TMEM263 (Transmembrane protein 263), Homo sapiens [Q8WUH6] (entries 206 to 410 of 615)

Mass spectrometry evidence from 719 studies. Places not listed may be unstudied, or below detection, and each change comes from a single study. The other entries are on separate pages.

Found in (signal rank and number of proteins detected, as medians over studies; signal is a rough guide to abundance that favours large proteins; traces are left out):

- HPAF-II cells | #2300 of 4900 (1 study)
- HaCaT cells | #3000 of 8400 (3 studies, 2900 to 3700)
- CFPAC-1 cells | #1600 of 2300 (1 study)
- lung tumor | #2700 of 6600 (3 studies, 2300 to 4200)
- keratinocytes | #2100 of 4000 (5 studies, 1800 to 3200)
- HT-29 cells | #3100 of 9100 (3 studies, 2700 to 3500)
- H1299 cells | #2800 of 7300 (3 studies, 2500 to 3200)
- liver sinusoidal endothelial cells | #2700 of 6800 (1 study)
- dermal microvascular endothelial cells | #2700 of 6700 (2 studies, 2200 to 3200)
- mobilized peripheral blood CD34+ cells | #3000 of 8300 (1 study)
- temporal lobe | #2000 of 3800 (1 study)
- T2 cells | #2300 of 4700 (1 study)
- heart left ventricle | #2800 of 6800 (2 studies, 2600 to 2900)
- KM12 cells | #2800 of 6700 (1 study)
- MEG-01 cells | #2900 of 7300 (2 studies, 2300 to 3400)
- A673 cells | #2700 of 6300 (1 study)
- NB1 cells | #3100 of 8300 (2 studies, 2300 to 3900)
- SW1463 cells | #3200 of 8600 (1 study)
- Caco-2 cells | #2500 of 5200 (3 studies, 970 to 4400)
- SUP-T1 cells | #1900 of 3100 (1 study)
- HaCaT cells (Homo sapiens with Human alphaherpesvirus 1) | #2800 of 6600 (1 study)
- SW1990 cells | #2900 of 7000 (1 study)
- HFFF-TERT fibroblasts (Homo sapiens with Human betaherpesvirus 5) | #2900 of 7000 (2 studies, 1500 to 4200)
- coronary artery smooth muscle cells | #2200 of 4000 (1 study)
- MOLT-16 cells | #2000 of 3400 (1 study)
- head and neck squamous cell carcinoma tumor | #3300 of 9200 (1 study)
- endothelial colony forming cells | #3200 of 8300 (1 study)
- HK-2 cells | #2400 of 4600 (2 studies, 2100 to 2600)
- pancreatic cancer cells | #2900 of 7000 (2 studies, 2300 to 3600)
- SCaBER cells | #2500 of 5400 (1 study)
- HFF-1 cells (Homo sapiens with Monkeypox virus) | #1900 of 3000 (1 study)
- KARPAS-45 cells | #2000 of 3400 (1 study)
- U251 cells | #2800 of 6600 (2 studies, 2300 to 3400)
- Huh7 xenograft tumor (Homo sapiens with Mus musculus) | #2300 of 4400 (1 study)
- HCCLM3 cells | #2700 of 5800 (1 study)
- HUVEC-CS cells | #2700 of 5900 (1 study)
- LPS141 cells | #2900 of 6600 (1 study)
- SW480 cells | #3200 of 8200 (4 studies, 2300 to 4000)
- left ventricle | #2500 of 5000 (5 studies, 2300 to 3600)
- glioblastoma tumor | #2000 of 3100 (1 study)
- cytotrophoblast progenitor cells | #1900 of 2900 (1 study)
- cultured breast cell line | #3000 of 6900 (1 study)
- T cells | #2600 of 5400 (1 study)
- prostate cancer cells | #3300 of 8400 (2 studies, 2200 to 4300)
- diffuse intrinsic pontine glioma cells | #2200 of 3800 (1 study)
- T-REx-293 cells | #3000 of 7100 (2 studies, 2700 to 3300)
- oral squamous cell carcinoma | #2400 of 4600 (1 study)
- lung | #3100 of 7300 (4 studies, 2300 to 4000)
- SU.86.86 cells | #3200 of 7900 (1 study)
- DAOY cells | #3100 of 7000 (1 study)
- DLD-1 cells | #3000 of 6800 (4 studies, 1500 to 4200)
- iPSC-derived retinal pigment epithelium | #3200 of 7600 (1 study)
- hepatocytes | #2400 of 4500 (1 study)
- A549-hACE2 cells | #3000 of 6700 (1 study)
- WPMY-1 cells | #2000 of 3100 (1 study)
- cultured cancer cells | #3300 of 8300 (1 study)
- ERα-CALUX cells | #2500 of 4700 (1 study)
- EBC-1 cells | #3100 of 7100 (1 study)
- OCI-AML3 cells | #2400 of 4300 (1 study)
- skin-derived mast cells | #2400 of 4100 (1 study)
- TT cells | #3300 of 8100 (1 study)
- Ramos cells | #2500 of 4500 (3 studies, 2100 to 2700)
- Jurkat cells | #3000 of 6700 (10 studies, middle half 2800 to 3300)
- pericytes (Homo sapiens with Human immunodeficiency virus 1 with Severe acute respiratory syndrome coronavirus 2) | #3000 of 6500 (1 study)
- adrenal gland | #3100 of 6900 (2 studies, 2600 to 3600)
- CaOV3 cells | #2600 of 5000 (1 study)
- cancer cell lines | #3200 of 7300 (1 study)
- urothelial tumoroids | #2300 of 3800 (1 study)
- blood platelets | #2300 of 3700 (2 studies, 1900 to 2600)
- aortic valve | #2300 of 3800 (1 study)
- AsPC-1 cells | #2700 of 5300 (2 studies, 2300 to 3200)
- COR-L24 cells | #3500 of 8500 (1 study)
- ECRF24 cells | #2200 of 3300 (1 study)
- pericytes (Homo sapiens with Severe acute respiratory syndrome coronavirus 2) | #3000 of 6500 (1 study)
- NCI-H838 cells | #2100 of 3100 (1 study)
- A549-hACE2 cells (Homo sapiens with Severe acute respiratory syndrome coronavirus 2) | #3100 of 6700 (1 study)
- exocrine pancreas parenchyma | #2900 of 5900 (1 study)
- cancer-associated fibroblasts | #3100 of 6700 (2 studies, 3000 to 3200)
- Huh7 cells (Homo sapiens with Severe acute respiratory syndrome coronavirus 2) | #2900 of 5900 (2 studies, 2300 to 3600)
- pancreatic tumor | #3500 of 8200 (2 studies, 2700 to 4300)
- peripheral blood mononuclear cells | #3000 of 6100 (4 studies, 2400 to 3600)
- U2OS cells | #3300 of 7000 (10 studies, middle half 2800 to 3900)
- HSB-2 cells | #2200 of 3300 (1 study)
- skin | #2700 of 4700 (3 studies, 2100 to 3400)
- MIA PaCa-2 cells | #3000 of 6100 (5 studies, 2500 to 4300)
- SH-SY5Y cells | #3400 of 7500 (12 studies, middle half 2700 to 4000)
- SW620 cells | #3300 of 7200 (2 studies, 2900 to 3700)
- stem cell-derived islets | #2700 of 4700 (1 study)
- MOLM-13 cells | #3200 of 6600 (2 studies, 660 to 5700)
- NCI-H1568 cells | #3300 of 7200 (1 study)
- BT-549 cells | #3000 of 5900 (2 studies, 1900 to 4100)
- iPSC-derived midbrain progenitor cells | #3200 of 6700 (1 study)
- rectal cancer | #2500 of 4000 (1 study)
- RKO cells | #2900 of 5200 (5 studies, 1500 to 4700)
- SK-N-SH cells | #2300 of 3300 (1 study)
- NIH:OVCAR-3 cells | #2800 of 4900 (1 study)
- 451Lu cells | #2500 of 4000 (1 study)
- THP-1 cells | #3100 of 5900 (4 studies, 540 to 3900)
- Kasumi-1 cells | #2900 of 5200 (2 studies, 1700 to 4100)
- aortic smooth muscle cells | #2900 of 5300 (1 study)
- HEL cells | #3000 of 5500 (1 study)
- AMO-1 cells | #2900 of 5300 (1 study)
- AGS cells | #2900 of 5300 (3 studies, 2800 to 4800)
- SK-MEL-28 cells | #4200 of 11000 (1 study)
- RPMI-8226 cells | #3200 of 6200 (2 studies, 3100 to 3300)
- Merkel cell carcinoma xenograft tumor (Homo sapiens with Mus musculus) | #4200 of 11000 (1 study)
- cortical organoids | #2900 of 4900 (3 studies, 2400 to 3000)
- breast tumor | #2800 of 4900 (3 studies, 1900 to 4200)
- skin tumor | #3300 of 6500 (1 study)
- ARPE-19 cells | #3300 of 6600 (2 studies, 2000 to 4700)
- lung adenocarcinoma cells | #3500 of 7100 (2 studies, 2400 to 4600)
- frontal cortex | #2900 of 5100 (2 studies, 2100 to 3800)
- Flp-In T-REx 293 cells | #3800 of 8300 (1 study)
- pericytes | #3300 of 6500 (1 study)
- LNCaP cells | #3400 of 6700 (3 studies, 1500 to 4300)
- brain microvascular endothelial cells | #3000 of 5300 (3 studies, 2400 to 3100)
- hippocampus | #2700 of 4100 (1 study)
- PNT1A cells | #3000 of 5300 (1 study)
- iPSC-derived myoblasts | #3200 of 5700 (1 study)
- AML cells | #3000 of 5200 (2 studies, 3000 to 3100)
- Panc 10.05 cells | #3100 of 5500 (1 study)
- iPSC-derived cardiac cells | #3500 of 6800 (1 study)
- NCI-H23 cells | #3300 of 6100 (2 studies, 1900 to 4700)
- colorectal cancer organoid cells | #2900 of 4700 (2 studies, 1800 to 4000)
- hippocampal graft (Homo sapiens with Mus musculus) | #3700 of 7600 (1 study)
- osteosarcoma cells | #3600 of 7100 (1 study)
- trophectoderm-like cells | #4000 of 8600 (1 study)
- skin organoid epidermis | #3600 of 7100 (1 study)
- cardiac organoids | #3100 of 5200 (2 studies, 1700 to 4500)
- colon mucosa | #3000 of 4900 (1 study)
- CD4+CCR6+ T cells | #3000 of 5000 (1 study)
- CD34+ hematopoietic stem/progenitor cells | #3600 of 7000 (1 study)
- 293T cells (Homo sapiens with Severe acute respiratory syndrome coronavirus 2) | #3800 of 7600 (1 study)
- MDA-MB-468 cells | #4000 of 8200 (2 studies, 1800 to 6200)
- 293T cells | #3800 of 7600 (1 study)
- liver | #3000 of 4700 (3 studies, 3000 to 4100)
- carotid atherosclerotic plaque | #2900 of 4400 (1 study)
- transplanted colon organoids | #3600 of 6700 (1 study)
- right atrial appendage | #2800 of 3900 (1 study)
- embryonic stem cells | #4000 of 8100 (4 studies, 3200 to 5300)
- A549-ACE2 cells | #3300 of 5400 (2 studies, 3000 to 3500)
- luminal progenitor cells | #3400 of 5800 (1 study)
- Panc-1 cells | #3500 of 6200 (6 studies, 1300 to 5300)
- giant cell tumor of bone cells | #3800 of 7000 (1 study)
- astrocytes (Homo sapiens with Severe acute respiratory syndrome coronavirus 2) | #3400 of 5600 (1 study)
- tumor pericytes | #3400 of 5600 (1 study)
- SNU-C5 cells (Homo sapiens with Escherichia coli) | #4300 of 9100 (1 study)
- astrocytes (Homo sapiens with Human immunodeficiency virus 1 with Severe acute respiratory syndrome coronavirus 2) | #3400 of 5600 (1 study)
- enteroids | #3600 of 6300 (1 study)
- breast | #3700 of 6600 (2 studies, 3300 to 4200)
- induced pluripotent stem cells | #4100 of 7800 (3 studies, 3400 to 4400)
- A549-ACE2 cells (Homo sapiens with Severe acute respiratory syndrome coronavirus 2) | #3200 of 5000 (2 studies, 3200 to 3300)
- HEK293A cells | #3000 of 4400 (1 study)
- valve interstitial cells | #4000 of 7600 (1 study)
- iPSC-derived astrocytes (Homo sapiens with JC polyomavirus) | #4000 of 7600 (1 study)
- HCT116 cells | #3800 of 6700 (17 studies, middle half 3000 to 4400)
- myocardium | #3600 of 6000 (1 study)
- UM-UC-3 cells | #3300 of 5200 (1 study)
- 22Rv1 cells | #3300 of 5200 (3 studies, 2400 to 4600)
- HPAC cells | #3600 of 6100 (1 study)
- H460 cells | #3800 of 6500 (1 study)
- embryoid bodies | #3200 of 4700 (1 study)
- MOLT-4 cells | #3700 of 6100 (1 study)
- neural progenitor cells | #4000 of 7300 (3 studies, 760 to 4400)
- Ishikawa cells | #3400 of 5400 (2 studies, 2700 to 4200)
- lung microvascular endothelial cells | #3200 of 4600 (1 study)
- induced hepatocytes | #3600 of 5900 (1 study)
- white matter | #3900 of 6900 (1 study)
- neural stem cells | #4300 of 8400 (2 studies, 2500 to 6100)
- gastric cancer cell lines | #4100 of 7500 (1 study)
- HMy2.C1R cells | #4200 of 7700 (1 study)
- A549 cells (Homo sapiens with Simian adenovirus Y25 with Severe acute respiratory syndrome coronavirus 2) | #3800 of 6400 (1 study)
- colon goblet cells | #3900 of 6800 (1 study)
- pancreatic stroma | #3500 of 5300 (1 study)
- SNU-423 cells | #3900 of 6600 (1 study)
- liver metastasis | #4000 of 7000 (1 study)
- SNU-C5 cells | #4300 of 8000 (1 study)
- primary hepatocytes | #3500 of 5400 (2 studies, 3100 to 4000)
- KYSE-270 cells | #4400 of 8300 (1 study)
- VCaP cells | #3800 of 6300 (2 studies, 3600 to 4100)
- Huh7 cells (Homo sapiens with MERS coronavirus) | #4000 of 6900 (1 study)
- RC-K8 cells | #4300 of 7800 (1 study)
- U937 cells | #3600 of 5400 (2 studies, 2700 to 4400)
- SET-2 cells | #3800 of 5900 (1 study)
- leukemic stem/progenitor cells | #4300 of 7800 (1 study)
- SK-N-BE(2) cells (Homo sapiens with Human alphaherpesvirus 3) | #3700 of 5600 (1 study)
- stem cell-derived cerebral organoids | #3700 of 5600 (1 study)
- iPSC-derived macrophages | #4700 of 9100 (1 study)
- 1321N1 cells | #5200 of 11000 (1 study)
- ovarian clear cell carcinoma cells | #3900 of 6100 (1 study)
- cerebral cortex | #3700 of 5500 (1 study)
- A549-ACE2 cells (Homo sapiens with Severe acute respiratory syndrome-related coronavirus) | #3800 of 5700 (1 study)
- HEL92.1.7 cells | #3800 of 5800 (1 study)
- Caco-2 cells (Homo sapiens with Severe acute respiratory syndrome coronavirus 2) | #3600 of 5200 (3 studies, 1700 to 4400)
- anterior lens capsule | #3700 of 5500 (1 study)
- THP-1 macrophages | #3800 of 5500 (1 study)
- kidney tubulointerstitium | #4200 of 6800 (1 study)
- cervical squamous cell carcinoma cells | #4100 of 6300 (1 study)
- colon organoids | #4400 of 7400 (1 study)
- SD-1 cells | #3900 of 5700 (1 study)
- brain | #3900 of 5700 (2 studies, 3400 to 4400)
- liver spheroids | #4000 of 5900 (1 study)
- Ewing sarcoma xenograft tumors (Homo sapiens with Mus musculus) | #3900 of 5600 (1 study)
- BE(2)-C cells | #4500 of 7400 (1 study)
- UT-7 cells | #4000 of 5900 (1 study)